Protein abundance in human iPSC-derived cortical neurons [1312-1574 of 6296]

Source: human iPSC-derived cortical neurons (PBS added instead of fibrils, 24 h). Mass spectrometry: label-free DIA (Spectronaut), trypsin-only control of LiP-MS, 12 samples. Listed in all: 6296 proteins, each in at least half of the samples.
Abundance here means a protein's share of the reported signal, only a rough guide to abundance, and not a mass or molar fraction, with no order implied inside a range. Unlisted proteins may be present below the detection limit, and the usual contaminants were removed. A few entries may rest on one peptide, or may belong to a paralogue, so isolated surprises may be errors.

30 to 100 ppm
Gene name,Description
ABCF1,ATP-binding cassette sub-family F member 1
ABHD10,"Palmitoyl-protein thioesterase ABHD10, mitochondrial"
ACAA2,"3-ketoacyl-CoA thiolase, mitochondrial"
ACADVL,"Very long-chain specific acyl-CoA dehydrogenase, mitochondrial"
ACOT13,Acyl-coenzyme A thioesterase 13
ACSL1,Long-chain-fatty-acid--CoA ligase 1
ACTR5,Actin-related protein 5
ADAR,Double-stranded RNA-specific adenosine deaminase
ADD2,Beta-adducin
ADNP,Activity-dependent neuroprotector homeobox protein
ADSL,Adenylosuccinate lyase
AHNAK,Neuroblast differentiation-associated protein AHNAK
AIFM1,"Apoptosis-inducing factor 1, mitochondrial"
AIMP1,Aminoacyl tRNA synthase complex-interacting multifunctional protein 1
AIP,AH receptor-interacting protein
ALDH18A1,Delta-1-pyrroline-5-carboxylate synthase
ALDH1B1,"Aldehyde dehydrogenase X, mitochondrial"
ALDH4A1,"Delta-1-pyrroline-5-carboxylate dehydrogenase, mitochondrial"
ANKFY1,Rabankyrin-5
ANXA7,Annexin A7
AP1G1,AP-1 complex subunit gamma-1
AP2A2,AP-2 complex subunit alpha-2
APBA2,Amyloid-beta A4 precursor protein-binding family A member 2
ARF5,ADP-ribosylation factor 5
ARPP19,cAMP-regulated phosphoprotein 19
ATAD3A,ATPase family AAA domain-containing protein 3A
ATP5MK,"ATP synthase F(0) complex subunit k, mitochondrial"
ATP5PF,"ATP synthase peripheral stalk subunit F6, mitochondrial"
ATP6V0D1,V-type proton ATPase subunit d 1
ATP6V1E1,V-type proton ATPase subunit E 1
ATP6V1H,V-type proton ATPase subunit H
ATXN2L,Ataxin-2-like protein
BDH2,Dehydrogenase/reductase SDR family member 6
BLVRB,Flavin reductase (NADPH)
BTF3,Transcription factor BTF3
BTF3L4,Transcription factor BTF3 homolog 4
C11orf54,Ester hydrolase C11orf54
C11orf68,UPF0696 protein C11orf68
CADM4,Cell adhesion molecule 4
CAPN1,Calpain-1 catalytic subunit
CAPN2,Calpain-2 catalytic subunit
CAT,Catalase
CCNA2,Cyclin-A2
CD59,CD59 glycoprotein
CD81,CD81 antigen
CDC42EP4,Cdc42 effector protein 4
CFAP20,Cilia- and flagella-associated protein 20
CISD2,CDGSH iron-sulfur domain-containing protein 2
CLIP2,CAP-Gly domain-containing linker protein 2
CLSTN1,Calsyntenin-1
CMPK1,UMP-CMP kinase
CNGB3,Cyclic nucleotide-gated channel beta-3
CNN2,Calponin-2
COPE,Coatomer subunit epsilon
COPG1,Coatomer subunit gamma-1
COPS2,COP9 signalosome complex subunit 2
COPS3,COP9 signalosome complex subunit 3
COPS8,COP9 signalosome complex subunit 8
COPZ1,Coatomer subunit zeta-1
COQ6,"Ubiquinone biosynthesis monooxygenase COQ6, mitochondrial"
CORO1A,Coronin-1A
CPSF1,Cleavage and polyadenylation specificity factor subunit 1
CSK,Tyrosine-protein kinase CSK
CSTF3,Cleavage stimulation factor subunit 3
CTPS2,CTP synthase 2
CYC1,"Cytochrome c1, heme protein, mitochondrial"
DAP,Death-associated protein 1
DBI,Acyl-CoA-binding protein
DCK,Deoxycytidine kinase
DDX23,Probable ATP-dependent RNA helicase DDX23
DDX3X,ATP-dependent RNA helicase DDX3X
DENR,Density-regulated protein
DHX30,ATP-dependent RNA helicase DHX30
DLGAP4,Disks large-associated protein 4
DNAH3,Dynein axonemal heavy chain 3
DNAJB11,DnaJ homolog subfamily B member 11
DNMT3A,DNA (cytosine-5)-methyltransferase 3A
DPM1,Dolichol-phosphate mannosyltransferase subunit 1
DRAP1,Dr1-associated corepressor
DYNLT1,Dynein light chain Tctex-type 1
EDC4,Enhancer of mRNA-decapping protein 4
EHD1,EH domain-containing protein 1
EIF3K,Eukaryotic translation initiation factor 3 subunit K
EIF3M,Eukaryotic translation initiation factor 3 subunit M
ENSA,Alpha-endosulfine
ENY2,Transcription and mRNA export factor ENY2
EPB41L3,Band 4.1-like protein 3
ERO1A,ERO1-like protein alpha
FAF2,FAS-associated factor 2
FAM162A,Protein FAM162A
FARSB,Phenylalanine--tRNA ligase beta subunit
FDXR,"NADPH:adrenodoxin oxidoreductase, mitochondrial"
FIS1,Mitochondrial fission 1 protein
FKBP2,Peptidyl-prolyl cis-trans isomerase FKBP2
GAA,Lysosomal alpha-glucosidase
GALNS,N-acetylgalactosamine-6-sulfatase
GATD3,"Glutamine amidotransferase-like class 1 domain-containing protein 3, mitochondrial"
GFPT1,Glutamine--fructose-6-phosphate aminotransferase [isomerizing] 1
GGCT,Gamma-glutamylcyclotransferase
GLB1,Beta-galactosidase
GLRX3,Glutaredoxin-3
GLUL,Glutamine synthetase
GMFB,Glia maturation factor beta
GNA11,Guanine nucleotide-binding protein subunit alpha-11
GNAQ,Guanine nucleotide-binding protein G(q) subunit alpha
GORASP2,Golgi reassembly-stacking protein 2
GPM6A,Neuronal membrane glycoprotein M6-a
GSPT1,Eukaryotic peptide chain release factor GTP-binding subunit ERF3A
GSPT2,Eukaryotic peptide chain release factor GTP-binding subunit ERF3B
GSTA4,Glutathione S-transferase A4
HAGH,"Hydroxyacylglutathione hydrolase, mitochondrial"
HAT1,Histone acetyltransferase type B catalytic subunit
HDAC6,Protein deacetylase HDAC6
HDHD2,Haloacid dehalogenase-like hydrolase domain-containing protein 2
HINT2,Adenosine 5'-monophosphoramidase HINT2
HMGN4,High mobility group nucleosome-binding domain-containing protein 4
IGFBPL1,Insulin-like growth factor-binding protein-like 1
IGLON5,IgLON family member 5
IK,Protein Red
IRF2BPL,Probable E3 ubiquitin-protein ligase IRF2BPL
KDM1A,Lysine-specific histone demethylase 1A
L1CAM,Neural cell adhesion molecule L1
LACTB2,Endoribonuclease LACTB2
LAMTOR3,Ragulator complex protein LAMTOR3
LANCL1,Glutathione S-transferase LANCL1
LARP1,La-related protein 1
LETM1,Mitochondrial proton/calcium exchanger protein
LIG3,DNA ligase 3
LMAN1,Protein ERGIC-53
LRPAP1,Alpha-2-macroglobulin receptor-associated protein
LRRC40,Leucine-rich repeat-containing protein 40
LSM12,Protein LSM12
LSM7,U6 snRNA-associated Sm-like protein LSm7
LUC7L,Putative RNA-binding protein Luc7-like 1
LUC7L3,Luc7-like protein 3
LZIC,Protein LZIC
MAPK3,Mitogen-activated protein kinase 3
MAPRE3,Microtubule-associated protein RP/EB family member 3
MAZ,Myc-associated zinc finger protein
MCTS1,Malignant T-cell-amplified sequence 1
MESD,LRP chaperone MESD
MTA2,Metastasis-associated protein MTA2
MTA3,Metastasis-associated protein MTA3
MTAP,S-methyl-5'-thioadenosine phosphorylase
MTCH2,Mitochondrial carrier homolog 2
MTCL3,Microtubule cross-linking factor 3
MYO1B,Unconventional myosin-Ib
NAE1,NEDD8-activating enzyme E1 regulatory subunit
NAGA,Alpha-N-acetylgalactosaminidase
NAGK,N-acetyl-D-glucosamine kinase
NAPG,Gamma-soluble NSF attachment protein
NCALD,Neurocalcin-delta
NCBP1,Nuclear cap-binding protein subunit 1
NCKAP1,Nck-associated protein 1
NCOA5,Nuclear receptor coactivator 5
NCSTN,Nicastrin
NDUFAB1,"Acyl carrier protein, mitochondrial"
NOVA2,RNA-binding protein Nova-2
NUDCD2,NudC domain-containing protein 2
NUDT16L1,Tudor-interacting repair regulator protein
NUDT5,ADP-sugar pyrophosphatase
NUP210,Nuclear pore membrane glycoprotein 210
OSBPL8,Oxysterol-binding protein-related protein 8
PAIP2,Polyadenylate-binding protein-interacting protein 2
PAK1,Serine/threonine-protein kinase PAK 1
PARPBP,PCNA-interacting partner
PAXX,Protein PAXX
PCDH17,Protocadherin-17
PCNP,PEST proteolytic signal-containing nuclear protein
PDCD6,Programmed cell death protein 6
PDXP,Chronophin
PEF1,Peflin
PGM1,Phosphoglucomutase-1
PGM2L1,"Glucose 1,6-bisphosphate synthase"
PHF8,Histone lysine demethylase PHF8
PIN1,Peptidyl-prolyl cis-trans isomerase NIMA-interacting 1
PLPBP,Pyridoxal phosphate homeostasis protein
PLPP4,Phospholipid phosphatase 4
PNN,Pinin
PODXL,Podocalyxin
PPIL1,Peptidyl-prolyl cis-trans isomerase-like 1
PPM1G,Protein phosphatase 1G
PPP1CC,Serine/threonine-protein phosphatase PP1-gamma catalytic subunit
PPP1R14B,Protein phosphatase 1 regulatory subunit 14B
PPP1R7,Protein phosphatase 1 regulatory subunit 7
PPP2R5D,Serine/threonine-protein phosphatase 2A 56 kDa regulatory subunit delta isoform
PPP3CB,Serine/threonine-protein phosphatase 2B catalytic subunit beta isoform
PRKRA,Interferon-inducible double-stranded RNA-dependent protein kinase activator A
PRPF38A,Pre-mRNA-splicing factor 38A
PRPF4,U4/U6 small nuclear ribonucleoprotein Prp4
PRR36,Proline-rich protein 36
PRTFDC1,Phosphoribosyltransferase domain-containing protein 1
PSMD12,26S proteasome non-ATPase regulatory subunit 12
PSMD9,26S proteasome non-ATPase regulatory subunit 9
PTPN1,Tyrosine-protein phosphatase non-receptor type 1
PYCR1,"Pyrroline-5-carboxylate reductase 1, mitochondrial"
PYM1,Partner of Y14 and mago
RAB34,Ras-related protein Rab-34
RABL3,Rab-like protein 3
RAD21,Double-strand-break repair protein rad21 homolog
RANBP2,E3 SUMO-protein ligase RanBP2
RBM10,RNA-binding protein 10
REM2,GTP-binding protein REM 2
RNPEP,Aminopeptidase B
RPA3,Replication protein A 14 kDa subunit
RPS15,Small ribosomal subunit protein uS19
SAMM50,Sorting and assembly machinery component 50 homolog
SART3,"Spliceosome associated factor 3, U4/U6 recycling protein"
SCRIB,Protein scribble homolog
SEC13,Protein SEC13 homolog
SELENOI,Ethanolaminephosphotransferase 1
SEPTIN3,Neuronal-specific septin-3
SKP2,S-phase kinase-associated protein 2
SLC25A13,"Electrogenic aspartate/glutamate antiporter SLC25A13, mitochondrial"
SLC44A2,Choline transporter-like protein 2
SMAD2,Mothers against decapentaplegic homolog 2
SMARCC2,SWI/SNF complex subunit SMARCC2
SNRPB2,U2 small nuclear ribonucleoprotein B''
SNX12,Sorting nexin-12
SNX2,Sorting nexin-2
SPIN2A/SPIN2B,Spindlin-2A
SRC,Proto-oncogene tyrosine-protein kinase Src
SRP68,Signal recognition particle subunit SRP68
SRSF5,Serine/arginine-rich splicing factor 5
SSBP3,Single-stranded DNA-binding protein 3
STARD9,StAR-related lipid transfer protein 9
STT3A,Dolichyl-diphosphooligosaccharide--protein glycosyltransferase subunit STT3A
STXBP1,Syntaxin-binding protein 1
SUCLA2,"Succinate--CoA ligase [ADP-forming] subunit beta, mitochondrial"
TBCD,Tubulin-specific chaperone D
TBCE,Tubulin-specific chaperone E
TCEA2,Transcription elongation factor A protein 2
TCERG1,Transcription elongation regulator 1
TECR,Very-long-chain enoyl-CoA reductase
TLN2,Talin-2
TM9SF3,Transmembrane 9 superfamily member 3
TMED7,Transmembrane emp24 domain-containing protein 7
TMEM109,Voltage-gated monoatomic cation channel TMEM109
TMEM214,Transmembrane protein 214
TMEM97,Sigma intracellular receptor 2
TOMM20,Mitochondrial import receptor subunit TOM20 homolog
TOMM70,Mitochondrial import receptor subunit TOM70
TPP1,Tripeptidyl-peptidase 1
TRIR,Telomerase RNA component interacting RNase
TTC17,Tetratricopeptide repeat protein 17
UBA3,NEDD8-activating enzyme E1 catalytic subunit
UBE2E1,Ubiquitin-conjugating enzyme E2 E1
UBE2K,Ubiquitin-conjugating enzyme E2 K
UBLCP1,Ubiquitin-like domain-containing CTD phosphatase 1
UBXN7,UBX domain-containing protein 7
UFD1,Ubiquitin recognition factor in ER-associated degradation protein 1
UFL1,E3 UFM1-protein ligase 1
USP11,Ubiquitin carboxyl-terminal hydrolase 11
VBP1,Prefoldin subunit 3
VPS26A,Vacuolar protein sorting-associated protein 26A
VPS52,Vacuolar protein sorting-associated protein 52 homolog
VTA1,Vacuolar protein sorting-associated protein VTA1 homolog
WDR77,Methylosome protein WDR77
XPOT,Exportin-T
YLPM1,YLP motif-containing protein 1
ZFP28,Zinc finger protein 28 homolog
ZNF326,DBIRD complex subunit ZNF326
ZRANB2,Zinc finger Ran-binding domain-containing protein 2